**Smad5 – Mothers against decapentaplegic homolog 5, Rattus norvegicus**

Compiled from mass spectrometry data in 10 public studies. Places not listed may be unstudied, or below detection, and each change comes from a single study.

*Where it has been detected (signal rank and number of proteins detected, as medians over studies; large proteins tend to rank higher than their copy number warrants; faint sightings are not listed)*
INS-1E cells  rank 1800 of 10000 (1 study)
INS-1 cells  rank 2100 of 5000 (1 study)
INS-1 832/13 cells  rank 1700 of 3200 (1 study)
kidney  rank 2400 of 5300 (2 studies, 1400 to 3400)
brain  rank 1900 of 2800 (1 study)
bone marrow mesenchymal stromal cells  rank 3500 of 7300 (1 study)
R28 cells  rank 2700 of 4200 (1 study)
neurointermediate lobe of pituitary  rank 4300 of 7800 (1 study)
heart primordium  rank 4600 of 7200 (1 study)
glomerulus  rank 4300 of 6200 (1 study)
primitive heart tube  rank 4900 of 7100 (1 study)

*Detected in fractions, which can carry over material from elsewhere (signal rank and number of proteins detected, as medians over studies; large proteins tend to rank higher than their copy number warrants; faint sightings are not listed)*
INS-1E cells, cytoplasm  rank 1700 of 6800 (1 study)
INS-1E cells, membranes  rank 2000 of 9300 (1 study)
INS-1E cells, nucleus  rank 2300 of 9300 (1 study)